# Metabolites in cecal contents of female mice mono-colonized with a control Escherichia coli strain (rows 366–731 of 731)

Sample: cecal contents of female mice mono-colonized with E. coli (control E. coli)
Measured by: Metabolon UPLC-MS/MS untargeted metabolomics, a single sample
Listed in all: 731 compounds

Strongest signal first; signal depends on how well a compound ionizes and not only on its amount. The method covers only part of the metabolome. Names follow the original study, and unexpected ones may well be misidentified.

FA 6:0
Pheophytin a
3-Methyl-2-oxopentanoic acid
9,10-DiHOME
SM 40:2;O2 (tentative)
CAR 18:0
LPE P-18:1 (tentative)
Phe-Ala
LPI 16:0
Diethanolamine
Valylglutamine
Threonylphenylalanine
Feruloylquinic acid
Octadecenedioic acid
PE 18:1/18:2 (tentative)
5-(Galactosylhydroxy)lysine
Azelaic acid
Orotic acid
MGDG 18:3_18:3 (tentative)
LPG 16:0 (tentative)
alpha-CMBHC glucuronide
N-Acetylagmatine
beta-Alanine
PE 18:0/18:1
N2-Acetyllysine
CAR 5:0;DC
Glycerophosphoinositol (tentative)
LPC 24:0
Cyclo(Pro-Hyp) (tentative)
gamma-Glutamylserine
Harmane
Isopimaric acid
N6-Succinyladenosine
Cystathionine
gamma-Glutamylleucine
PE P-16:0/20:4 (tentative)
N-Formylmethionine
Dehydrophytosphingosine (tentative)
2,3-Dihydroxy-3-methylvaleric acid
SM 32:1;O2 (tentative)
Ascorbic acid 2-sulfate
2,4-Dihydroxybutyric acid
CAR 18:0;DC (tentative)
5'-Methylthioadenosine
beta-Muricholic acid
3-Amino-2-piperidone
2-Oxoglutaric acid
Glycerophosphoglycerol
Cer 18:1;O2/18:0 (tentative)
SM 18:1;O2/18:0
FA 22:2
Stigmasterol
Picolinic acid
HexCer 18:1;O2/16:0
Oxindolylalanine
N,N-Dimethylvaline
Leucylglutamine (tentative)
CAR 6:0;DC
Pyruvic acid
SPH 17:1;O2
Phe-Gly
beta-Citrylglutamic acid
Vanillin
Stearoyl ethanolamide
Riboflavin
Dihydrobiopterin
3-Methylcytidine
alpha-Amino-epsilon-caprolactam
Guanidoacetic acid
Ectoine
Pyrraline
Homocitrulline
3-Hydroxybutyric acid
CAR 3:0;DC
N-Acetylvaline
N,N-Dimethyl-5-aminovaleric acid
Tauroursodeoxycholic acid sulfate
6-Hydroxydaidzein
Dihydrothymine
1-Methyl-5-imidazoleacetic acid
Cer 18:1;O2/16:0;OH
Imidazoleacetic acid
PC 16:0/16:1 (tentative)
LPC P-16:0 (tentative)
Sphingadienine
N-Acetylaspartylglutamic acid
Ergothioneine
S-Carboxyethylcysteine
LPE P-16:0 (tentative)
Pimeloylcarnitine or 3-Methyladipoylcarnitine
Methylthioadenosine sulfoxide
2-Hydroxyisocaproic acid
N-Acetylpyrraline
cis-Urocanic acid
2-Hydroxybutyric acid or 2-Hydroxyisobutyric acid
Thymidine
DG 18:3_18:3 (tentative)
Homostachydrine (tentative)
Maltol
Chrysoeriol
CAR 18:3 (tentative)
Apigenin glucuronide
N-Acetylcitrulline
3,4-Dihydroxybutyric acid
N-Acetylhistamine
Cer 18:2;O2/16:0 (tentative)
Anthranilic acid
1-Methyluric acid
N-Acetylphenylalanine
5-Methylcytosine
SM 18:1;O2/16:0;O (tentative)
4-Hydroxycinnamic acid
2-Aminophenol
N-Acetylleucine
Methylsuccinic acid
Linolenoyl ethanolamide
Cer 38:1;O2 (tentative)
Shikimic acid
1-Methyl-5-imidazolelactic acid
Tyramine
2'-Deoxyadenosine
2'-O-Methylcytidine
Xanthurenic acid
CAR 3:0
Allantoin
1-Methyl-4-imidazoleacetic acid
MG 22:6
4-Hydroxybenzaldehyde
Deoxyguanosine
N6-Acetyllysine
Methylguanidine
Biliverdin
PC P-16:0/20:4 (tentative)
3-(4-Hydroxyphenyl)lactic acid
DG 18:0_18:2 (tentative)
PE 18:0/22:6 (tentative)
Sinapic acid
N-Acetylcysteine
1-Methylhistidine
Naringenin 7-glucuronide
PC P-16:0/18:2 (tentative)
Tryptophylglycine
7-Methylguanine
Cytosine
2-Hydroxy-3-methylvaleric acid
Phenyllactic acid
Cer 18:1;O2/14:0 or Cer 16:1;O2/16:0 (tentative)
2'-Deoxycytidine
Xanthosine
CAR 20:4
3-Hydroxypropylmercapturic acid
2-Hydroxyglutaric acid
Lys-Leu
N-Methylproline
Isovalerylglycine
FA 7:0
N-Carboxymethylalanine
2-Methylcitric acid or Homocitric acid
PE P-18:0/20:4 (tentative)
Phenethylamine
4-Hydroxyphenylpyruvic acid
Homoserine
2-Hydroxy-4-(methylthio)butanoic acid
Phytic acid
MGDG 18:2/18:3 (tentative)
Serotonin
DG 18:2_20:4 (tentative)
Methylmalonic acid
2R,3R-Dihydroxybutyric acid
MGDG 16:0_18:2 (tentative)
Hydroxymethylpyrimidine
Glutaminylleucine
PE 18:2/18:2 (tentative)
PC 16:0/18:0
gamma-Glutamyltyrosine
Dihydrokaempferol
Kynurenine
Vanillic alcohol sulfate
PS 18:0_18:1
4-Hydroxyhippuric acid
Coumestrol
Cysteic acid
Salicylic acid
Quinolinic acid
Hexadecanedioic acid
Indolelactic acid
Chenodeoxycholic acid sulfate
Dimethylglycine
3-Hydroxyhexadecanoic acid
N-Acetylglutamic acid
FA 24:6
PC 18:0/22:6
Cyclo(His-Pro) (tentative)
2-Acetamidophenol sulfate
PC P-16:0/18:1 (tentative)
Palmitoylcholine
Syringic acid
CAR 6:0
o-Tyrosine
MG 16:1 (tentative)
O-Sulfotyrosine
5-Methylcytidine
DGDG 18:3_18:3
Cer 18:0;O2/18:0 (tentative)
N-Formylanthranilic acid
2-Hydroxylignoceric acid (tentative)
Cyclo(His-Phe)
DG 16:0_18:3 (tentative)
Equol sulfate
DGDG 18:2/18:3 (tentative)
6-Oxopiperidine-2-carboxylic acid
3-Hydroxyisobutyric acid
DGDG 16:0/18:3
N2,N6-Diacetyllysine
N-Acetylhomocitrulline
Pyridoxal
Galactosylglycerol
Isovaleric acid
LPC 16:0 (tentative)
Indole
3-Hydroxydecanoic acid
Pantetheine
PC 18:2/18:3 (tentative)
N-Acetylglutamine
Mannitol or Sorbitol
3-Methyl-2-oxobutanoic acid
Valeric acid
2-Hydroxyphenylacetic acid
DG 16:1_18:2 or DG 16:0_18:3 (tentative)
Butyric acid or Isobutyric acid
DG 18:1_18:1 (tentative)
FA 12:1;DC (tentative)
Vanillic acid
Thioproline
7alpha-Hydroxy-3-oxo-4-cholestenoic acid
Cer 18:1;O2/17:0 (tentative)
N-delta-Acetylornithine
3-Hydroxyisovaleric acid
Histidylalanine
Bilirubin (tentative)
MG 20:4
Isobutyrylglycine
Valylglycine
3-Hydroxysuberic acid
Pinosylvin monomethyl ether
Indoleacetic acid
4-Hydroxybenzoic acid
Suberic acid
SPB 16:1;O2 (tentative)
Nicotinamide N-oxide
CAR 17:0 (tentative)
N-Acetyl-beta-alanine
N-Formylphenylalanine
Oleoylcholine
Isoleucylglycine
Tyrosylglycine
PC 14:0/16:0
FA 10:1 (tentative)
Glutaric acid
Biopterin
2,4,6-Trihydroxybenzoic acid
2'-Deoxyuridine
N-Carbamoylalanine
DGMG 16:0 (tentative)
Tartronic acid
N-Acetyltyrosine
3-Hydroxydodecanedioic acid (tentative)
Undecanedioic acid
FA 12:2 (tentative)
Sebacic acid
Palmitoleoyl ethanolamide (tentative)
gamma-Glutamyltryptophan
N-Succinyl-phenylalanine
N-Acetylglucosamine or N-Acetylgalactosamine
N-Palmitoylglycine
Dihydroferulic acid sulfate
DGMG 18:2 (tentative)
3-Methylcrotonylglycine
MG 15:0
2'-Deoxyinosine
Erythritol
3-Hydroxysebacic acid
CAR 8:0
Kynurenic acid
Indoxyl sulfate
Phenylpyruvic acid
1-Methylguanine
Octadecanedioic acid
3-Dehydroshikimic acid
Vanillactic acid
PE 16:0/20:4 (tentative)
Formiminoglutamic acid
PE 16:0/22:6 (tentative)
Ribitol
2'-O-Methyluridine
2,3-Dihydroxyisovaleric acid
Ribulose or Xylulose
Gentisic acid
Daidzin
4-Methyl-5-thiazoleethanol
gamma-CEHC glucuronide (tentative)
alpha-CEHC glucuronide (tentative)
Phenylacetyltaurine
Linoleoylcholine (tentative)
Tricarballylic acid
Cysteinesulfinic acid
Dodecanedioic acid
2-Hydroxydecanoic acid
Cholic acid
Ribose
3-Ketosphinganine
FA 20:1;DC (tentative)
Glycerol 3-phosphate
CAR 20:1 (tentative)
PI 16:0/18:2
N-Acetylmuramic acid
Hypotaurine
Dimethyl sulfone
Sakuranetin
1-Methylinosine
FA 16:1;DC (tentative)
MG 17:1 (tentative)
4-Acetylphenol sulfate
LPA 16:0
LPC 18:3 (tentative)
2,8-Quinolinediol sulfate
MG 20:3
Trimethylamine N-oxide
3-Indoleglyoxylic acid
Narirutin
LPI 18:1
Butyrylglycine
Glycerophosphoserine (tentative)
1-Methyl-beta-carboline-3-carboxylic acid
3-(3-Amino-3-carboxypropyl)uridine (tentative)
3-Hydroxypyridine sulfate
Methionine sulfone
Hexanoyltaurine
CAR 20:0 (tentative)
3,5-Dihydroxyphenylpropionic acid
N-Linoleoylglycine
PI 16:0/18:1 (tentative)
Allantoic acid
3-Hydroxyhexanoic acid
Hexanoylglycine
3-(4-Hydroxyphenyl)propionic acid
Dihydroorotic acid
2,6-Dihydroxybenzoic acid
Val-Val-Ala
3-Hydroxy-2-methylpyridine sulfate
CMP
Hippuric acid
Phenylacetylglycine
Indole-3-carboxylic acid
1,2,3-Benzenetriol sulfate
5-Methyluridine
Deoxycholic acid
Diosmin
Chenodeoxycholic acid
N-Acetyl-2-aminooctanoic acid (tentative)
Glycolic acid
alpha-CEHC sulfate
3-Methoxycatechol sulfate
N-Butyrylleucine
5,6-Dihydrouridine
Phosphocholine